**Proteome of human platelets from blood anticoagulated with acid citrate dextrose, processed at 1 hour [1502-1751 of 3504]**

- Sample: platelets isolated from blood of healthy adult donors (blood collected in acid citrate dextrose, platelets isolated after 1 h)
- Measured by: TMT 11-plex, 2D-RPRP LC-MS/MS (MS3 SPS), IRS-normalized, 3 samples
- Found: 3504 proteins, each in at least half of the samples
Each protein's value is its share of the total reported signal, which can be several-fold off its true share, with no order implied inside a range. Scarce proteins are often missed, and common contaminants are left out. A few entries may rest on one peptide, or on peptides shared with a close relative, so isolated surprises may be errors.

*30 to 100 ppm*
- Multidrug resistance-associated protein 1 (ABCC1) [P33527]
- Low molecular weight phosphotyrosine protein phosphatase (ACP1) [P24666]
- Malonate--CoA ligase ACSF3, mitochondrial (ACSF3) [Q4G176]
- Activin receptor type-1 (ACVR1) [Q04771]
- ADAM DEC1 (ADAMDEC1) [O15204]
- Methylmalonate-semialdehyde/malonate-semialdehyde dehydrogenase [acylating], mitochondrial (ALDH6A1) [Q02252]
- Rabankyrin-5 (ANKFY1) [Q9P2R3]
- Annexin A6 (ANXA6) [P08133]
- AP-3 complex subunit mu-1 (AP3M1) [Q9Y2T2]
- MICOS complex subunit MIC27 (APOOL) [Q6UXV4]
- ADP-ribosylation factor 6 (ARF6) [P62330]
- Rho GTPase-activating protein 4 (ARHGAP4) [P98171]
- Rho GTPase-activating protein 5 (ARHGAP5) [Q13017]
- Armadillo repeat-containing protein 6 (ARMC6) [Q6NXE6]
- Armadillo repeat-containing X-linked protein 3 (ARMCX3) [Q9UH62]
- Damage-control phosphatase ARMT1 (ARMT1) [Q9H993]
- Asparagine synthetase domain-containing protein 1 (ASNSD1) [Q9NWL6]
- Tether containing UBX domain for GLUT4 (ASPSCR1) [Q9BZE9]
- ATPase family AAA domain-containing protein 3A (ATAD3A) [Q9NVI7]
- V-type proton ATPase subunit S1 (ATP6AP1) [Q15904]
- BCAS3 microtubule associated cell migration factor (BCAS3) [Q9H6U6]
- Neurotrophic factor BDNF precursor form (BDNF) [P23560]
- eIF5-mimic protein 1 (BZW2) [Q9Y6E2]
- Phospholipid transfer protein C2CD2L (C2CD2L) [O14523]
- C4b-binding protein alpha chain (C4BPA) [P04003]
- Calpain-7 (CAPN7) [Q9Y6W3]
- F-actin-uncapping protein LRRC16A (CARMIL1) [Q5VZK9]
- Caspase-4 (CASP4) [P49662]
- Coiled-coil domain-containing protein 25 (CCDC25) [Q86WR0]
- Coiled-coil domain-containing protein 43 (CCDC43) [Q96MW1]
- PAT complex subunit CCDC47 (CCDC47) [Q96A33]
- Coiled-coil domain-containing protein 91 (CCDC91) [Q7Z6B0]
- Vacuolar fusion protein CCZ1 homolog B (CCZ1B) [P86790]
- Macrosialin (CD68) [P34810]
- Centrosomal protein of 170 kDa (CEP170) [Q5SW79]
- Inhibitor of nuclear factor kappa-B kinase subunit alpha (CHUK) [O15111]
- Galectin-10 (CLC) [Q05315]
- Protein CLEC16A (CLEC16A) [Q2KHT3]
- CCR4-NOT transcription complex subunit 1 (CNOT1) [A5YKK6]
- Protein canopy homolog 2 (CNPY2) [Q9Y2B0]
- COP9 signalosome complex subunit 6 (COPS6) [Q7L5N1]
- Cytochrome c oxidase subunit 5B, mitochondrial (COX5B) [P10606]
- Ceruloplasmin (CP) [P00450]
- Catenin delta-1 (CTNND1) [O60716]
- Cullin-1 (CUL1) [Q13616]
- Cullin-5 (CUL5) [Q93034]
- Cytohesin-2 (CYTH2) [Q99418]
- CXXC motif containing zinc binding protein (CZIB) [Q9NWV4]
- Deoxycytidylate deaminase (DCTD) [P32321]
- D-dopachrome decarboxylase (DDT) [P30046]
- Probable ATP-dependent RNA helicase DDX6 (DDX6) [P26196]
- 7-dehydrocholesterol reductase (DHCR7) [Q9UBM7]
- DnaJ homolog subfamily B member 2 (DNAJB2) [P25686]
- Dynamin-3 (DNM3) [Q9UQ16]
- Dipeptidyl peptidase 9 (DPP9) [Q86TI2]
- Enoyl-CoA delta isomerase 2 (ECI2) [O75521]
- Protein EFR3 homolog A (EFR3A) [Q14156]
- Peroxisomal bifunctional enzyme (EHHADH) [Q08426]
- Eukaryotic translation initiation factor 2A (EIF2A) [Q9BY44]
- Eukaryotic translation initiation factor 3 subunit H (EIF3H) [O15372]
- Eukaryotic translation initiation factor 5 (EIF5) [P55010]
- Echinoderm microtubule-associated protein-like 3 (EML3) [Q32P44]
- ERO1-like protein beta (ERO1B) [Q86YB8]
- Exocyst complex component 3-like protein 4 (EXOC3L4) [Q17RC7]
- Exocyst complex component 4 (EXOC4) [Q96A65]
- Protein FAM107B (FAM107B) [Q9H098]
- Constitutive coactivator of PPAR-gamma-like protein 1 (FAM120A) [Q9NZB2]
- Low affinity immunoglobulin gamma Fc region receptor II-a (FCGR2A) [P12318]
- Ketosamine-3-kinase (FN3KRP) [Q9HA64]
- Formin-binding protein 1-like (FNBP1L) [Q5T0N5]
- Ferritin heavy chain (FTH1) [P02794]
- Gamma-aminobutyric acid receptor-associated protein-like 2 (GABARAPL2) [P60520]
- N-acetylgalactosamine kinase (GALK2) [Q01415]
- GAS2-like protein 1 (GAS2L1) [Q99501]
- Gamma-glutamylcyclotransferase (GGCT) [O75223]
- GH3 domain-containing protein (GHDC) [Q8N2G8]
- ARF GTPase-activating protein GIT2 (GIT2) [Q14161]
- Glutaminase kidney isoform, mitochondrial (GLS) [O94925]
- Glycolipid transfer protein (GLTP) [Q9NZD2]
- Mannose-1-phosphate guanylyltransferase regulatory subunit alpha (GMPPA) [Q96IJ6]
- Mannose-1-phosphate guanylyltransferase catalytic subunit beta (GMPPB) [Q9Y5P6]
- Golgi phosphoprotein 3 (GOLPH3) [Q9H4A6]
- Glycerophosphocholine phosphodiesterase GPCPD1 (GPCPD1) [Q9NPB8]
- Glycerol-3-phosphate dehydrogenase 1-like protein (GPD1L) [Q8N335]
- Beta-glucuronidase (GUSB) [P08236]
- Intracellular hyaluronan-binding protein 4 (HABP4) [Q5JVS0]
- Protein deacetylase HDAC6 (HDAC6) [Q9UBN7]
- Heme-binding protein 1 (HEBP1) [Q9NRV9]
- Probable E3 ubiquitin-protein ligase HERC4 (HERC4) [Q5GLZ8]
- HLA class I histocompatibility antigen, C alpha chain (HLA-C) [P10321]
- Hyccin (HYCC1) [Q9BYI3]
- Isoleucine--tRNA ligase, cytoplasmic (IARS1) [P41252]
- Isocitrate dehydrogenase [NAD] subunit gamma, mitochondrial (IDH3G) [P51553]
- Intersectin-2 (ITSN2) [Q9NZM3]
- Laminin subunit gamma-1 (LAMC1) [P11047]
- Lysophospholipid acyltransferase 5 (LPCAT3) [Q6P1A2]
- DISP complex protein LRCH3 (LRCH3) [Q96II8]
- Leucine-rich repeat-containing protein 40 (LRRC40) [Q9H9A6]
- Lysozyme C (LYZ) [P61626]
- MAP kinase-activating death domain protein (MADD) [Q8WXG6]
- Dolichyl-diphosphooligosaccharide--protein glycosyltransferase subunit MAGT1 (MAGT1) [Q9H0U3]
- Mannosyl-oligosaccharide 1,2-alpha-mannosidase IA (MAN1A1) [P33908]
- Mitogen-activated protein kinase kinase kinase 5 (MAP3K5) [Q99683]
- Membrane-bound glycerophospholipid O-acyltransferase 2 (MBOAT2) [Q6ZWT7]
- Methylcrotonoyl-CoA carboxylase beta chain, mitochondrial (MCCC2) [Q9HCC0]
- Protein MEMO1 (MEMO1) [Q9Y316]
- Glutathione S-transferase 3, mitochondrial (MGST3) [O14880]
- Protein MON2 homolog (MON2) [Q7Z3U7]
- Motile sperm domain-containing protein 2 (MOSPD2) [Q8NHP6]
- Myotrophin (MTPN) [P58546]
- Myeloid-associated differentiation marker (MYADM) [Q96S97]
- N-alpha-acetyltransferase 15, NatA auxiliary subunit (NAA15) [Q9BXJ9]
- Glutamine-dependent NAD(+) synthetase (NADSYN1) [Q6IA69]
- Asparagine--tRNA ligase, cytoplasmic (NARS1) [O43776]
- NBAS subunit of NRZ tethering complex (NBAS) [A2RRP1]
- NADH dehydrogenase [ubiquinone] 1 alpha subcomplex subunit 8 (NDUFA8) [P51970]
- NADH dehydrogenase [ubiquinone] 1 alpha subcomplex subunit 9, mitochondrial (NDUFA9) [Q16795]
- NADH dehydrogenase [ubiquinone] 1 beta subcomplex subunit 7 (NDUFB7) [P17568]
- NADH dehydrogenase [ubiquinone] iron-sulfur protein 6, mitochondrial (NDUFS6) [O75380]
- Serine/threonine-protein kinase Nek7 (NEK7) [Q8TDX7]
- Protein Niban 1 (NIBAN1) [Q9BZQ8]
- Deaminated glutathione amidase (NIT1) [Q86X76]
- NLR family member X1 (NLRX1) [Q86UT6]
- Nardilysin (NRDC) [O43847]
- Sterol-4-alpha-carboxylate 3-dehydrogenase, decarboxylating (NSDHL) [Q15738]
- Protein numb homolog (NUMB) [P49757]
- Nuclear transport factor 2 (NUTF2) [P61970]
- Serine/threonine-protein kinase OSR1 (OXSR1) [O95747]
- P2X purinoceptor 1 (P2RX1) [P51575]
- Platelet-activating factor acetylhydrolase IB subunit alpha2 (PAFAH1B2) [P68402]
- Protein PBDC1 (PBDC1) [Q9BVG4]
- Poly(rC)-binding protein 2 (PCBP2) [Q15366]
- Propionyl-CoA carboxylase alpha chain, mitochondrial (PCCA) [P05165]
- Propionyl-CoA carboxylase beta chain, mitochondrial (PCCB) [P05166]
- Phosphoenolpyruvate carboxykinase [GTP], mitochondrial (PCK2) [Q16822]
- Platelet-derived growth factor subunit B (PDGFB) [P01127]
- Pyruvate dehydrogenase E1 component subunit beta, mitochondrial (PDHB) [P11177]
- [Pyruvate dehydrogenase (acetyl-transferring)] kinase isozyme 1, mitochondrial (PDK1) [Q15118]
- PITH domain-containing protein 1 (PITHD1) [Q9GZP4]
- 1-phosphatidylinositol 4,5-bisphosphate phosphodiesterase beta-3 (PLCB3) [Q01970]
- Inositol hexakisphosphate and diphosphoinositol-pentakisphosphate kinase 2 (PPIP5K2) [O43314]
- Protein phosphatase 1 regulatory subunit 12C (PPP1R12C) [Q9BZL4]
- Phosphoribosyl pyrophosphate synthase-associated protein 2 (PRPSAP2) [O60256]
- Proteasome subunit beta type-5 (PSMB5) [P28074]
- Proteasome subunit beta type-7 (PSMB7) [Q99436]
- 26S proteasome non-ATPase regulatory subunit 10 (PSMD10) [O75832]
- 26S proteasome non-ATPase regulatory subunit 5 (PSMD5) [Q16401]
- Tyrosine-protein phosphatase non-receptor type 23 (PTPN23) [Q9H3S7]
- Ras-related protein Rab-13 (RAB13) [P51153]
- Ras-related protein Rab-22A (RAB22A) [Q9UL26]
- Rab-like protein 6 (RABL6) [Q3YEC7]
- Transcription factor p65 (RELA) [Q04206]
- RAD50-interacting protein 1 (RINT1) [Q6NUQ1]
- Receptor-interacting serine/threonine-protein kinase 1 (RIPK1) [Q13546]
- Small ribosomal subunit protein eS21 (RPS21) [P63220]
- Small ribosomal subunit protein uS12 (RPS23) [P62266]
- Reticulon-2 (RTN2) [O75298]
- RWD domain-containing protein 1 (RWDD1) [Q9H446]
- Sterile alpha motif domain-containing protein 14 (SAMD14) [Q8IZD0]
- Sorting and assembly machinery component 50 homolog (SAMM50) [Q9Y512]
- Small COPII coat GTPase SAR1B (SAR1B) [Q9Y6B6]
- Secernin-1 (SCRN1) [Q12765]
- Stromal cell-derived factor 2-like protein 1 (SDF2L1) [Q9HCN8]
- Serine incorporator 3 (SERINC3) [Q13530]
- Superkiller complex protein 2 (SKIC2) [Q15477]
- Synaptic vesicular amine transporter (SLC18A2) [Q05940]
- Essential MCU regulator, mitochondrial (SMDT1) [Q9H4I9]
- Survival motor neuron protein (SMN1) [Q16637]
- Sortilin (SORT1) [Q99523]
- Spartin (SPART) [Q8N0X7]
- Spectrin alpha chain, erythrocytic 1 (SPTA1) [P02549]
- Serine palmitoyltransferase 1 (SPTLC1) [O15269]
- Signal recognition particle receptor subunit beta (SRPRB) [Q9Y5M8]
- Protein phosphatase Slingshot homolog 3 (SSH3) [Q8TE77]
- Signal transducing adapter molecule 1 (STAM) [Q92783]
- Signal transducer and activator of transcription 5A (STAT5A) [P42229]
- Striatin-3 (STRN3) [Q13033]
- Dolichyl-diphosphooligosaccharide--protein glycosyltransferase subunit STT3B (STT3B) [Q8TCJ2]
- Syntaxin-binding protein 1 (STXBP1) [P61764]
- TBC1 domain family member 9B (TBC1D9B) [Q66K14]
- Serine/threonine-protein kinase TBK1 (TBK1) [Q9UHD2]
- Tubulin epsilon and delta complex protein 1 (TEDC1) [Q86SX3]
- Transferrin receptor protein 1 (TFRC) [P02786]
- Transmembrane 9 superfamily member 2 (TM9SF2) [Q99805]
- Transmembrane emp24 domain-containing protein 3 (TMED3) [Q9Y3Q3]
- Transmembrane emp24 domain-containing protein 9 (TMED9) [Q9BVK6]
- Thiol S-methyltransferase TMT1A (TMT1A) [Q9H8H3]
- TOM1-like protein 2 (TOM1L2) [Q6ZVM7]
- Tumor protein D52 (TPD52) [P55327]
- Thiopurine S-methyltransferase (TPMT) [P51580]
- TRAF-type zinc finger domain-containing protein 1 (TRAFD1) [O14545]
- Heat shock protein 75 kDa, mitochondrial (TRAP1) [Q12931]
- Tetraspanin-14 (TSPAN14) [Q8NG11]
- Thioredoxin domain-containing protein 12 (TXNDC12) [O95881]
- Ubiquitin-conjugating enzyme E2 D2 (UBE2D2) [P62837]
- Uroporphyrinogen decarboxylase (UROD) [P06132]
- Ubiquitin carboxyl-terminal hydrolase 7 (USP7) [Q93009]
- Deubiquitinating protein VCPIP1 (VCPIP1) [Q96JH7]
- Vascular endothelial growth factor C (VEGFC) [P49767]
- Vam6/Vps39-like protein (VPS39) [Q96JC1]
- Vacuolar protein sorting-associated protein 53 homolog (VPS53) [Q5VIR6]
- WASH complex subunit 5 (WASHC5) [Q12768]
- WD repeat domain phosphoinositide-interacting protein 1 (WIPI1) [Q5MNZ9]
- WD repeat domain phosphoinositide-interacting protein 2 (WIPI2) [Q9Y4P8]
- Xylosyltransferase 2 (XYLT2) [Q9H1B5]
- Tyrosine-protein kinase Yes (YES1) [P07947]
- Zinc finger CCCH-type antiviral protein 1-like (ZC3HAV1L) [Q96H79]
- Centromere/kinetochore protein zw10 homolog (ZW10) [O43264]

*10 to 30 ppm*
- Isobutyryl-CoA dehydrogenase, mitochondrial (ACAD8) [Q9UKU7]
- Acyl-coenzyme A thioesterase 13 (ACOT13) [Q9NPJ3]
- Beta-centractin (ACTR1B) [P42025]
- ADP-ribosylation factor GTPase-activating protein 1 (ARFGAP1) [Q8N6T3]
- Phospholipid-transporting ATPase IF (ATP11B) [Q9Y2G3]
- V-type proton ATPase subunit E 1 (ATP6V1E1) [P36543]
- Caspase-6 (CASP6) [P55212]
- Claudin-3 (CLDN3) [O15551]
- Protein disulfide isomerase CRELD1 (CRELD1) [Q96HD1]
- Diacylglycerol kinase alpha (DGKA) [P23743]
- Developmentally-regulated GTP-binding protein 2 (DRG2) [P55039]
- Erlin-2 (ERLIN2) [O94905]
- Protein FAM114A2 (FAM114A2) [Q9NRY5]
- Protein furry homolog-like (FRYL) [O94915]
- FUN14 domain-containing protein 2 (FUNDC2) [Q9BWH2]
- Guanine nucleotide-binding protein G(I)/G(S)/G(O) subunit gamma-11 (GNG11) [P61952]
- Guanine nucleotide-binding protein G(I)/G(S)/G(O) subunit gamma-5 (GNG5) [P63218]
- Guanine nucleotide-binding protein-like 1 (GNL1) [P36915]
- Beta-hexosaminidase subunit beta (HEXB) [P07686]
- Interferon-induced 35 kDa protein (IFI35) [P80217]
- Junctional cadherin 5-associated protein (JCAD) [Q9P266]
- Galectin-3-binding protein (LGALS3BP) [Q08380]
- Leucine-rich repeat-containing protein 57 (LRRC57) [Q8N9N7]
- Acyl-coenzyme A thioesterase MBLAC2 (MBLAC2) [Q68D91]
- Thrombopoietin receptor (MPL) [P40238]
- Methylenetetrahydrofolate reductase (NADPH) (MTHFR) [P42898]
- Phosphatidylinositol-3,5-bisphosphate 3-phosphatase MTMR6 (MTMR6) [Q9Y217]
- 4'-phosphopantetheine phosphatase (PANK4) [Q9NVE7]
- Glycerol-3-phosphate phosphatase (PGP) [A6NDG6]
- Serine/threonine-protein phosphatase 2A 55 kDa regulatory subunit B alpha isoform (PPP2R2A) [P63151]
- Serine/threonine-protein phosphatase 2B catalytic subunit gamma isoform (PPP3CC) [P48454]
- Protein PRRC2A (PRRC2A) [P48634]
- Rab11 family-interacting protein 3 (RAB11FIP3) [O75154]
- Rab GTPase-binding effector protein 1 (RABEP1) [Q15276]
- Retinol dehydrogenase 14 (RDH14) [Q9HBH5]
- Receptor-interacting serine/threonine-protein kinase 2 (RIPK2) [O43353]
- RNA 3'-terminal phosphate cyclase (RTCA) [O00442]
- Band 3 anion transport protein (SLC4A1) [P02730]
- Signal peptidase complex subunit 3 (SPCS3) [P61009]
- E3 ubiquitin-protein ligase CHIP (STUB1) [Q9UNE7]
- TBC1 domain family member 17 (TBC1D17) [Q9HA65]
- Transportin-1 (TNPO1) [Q92973]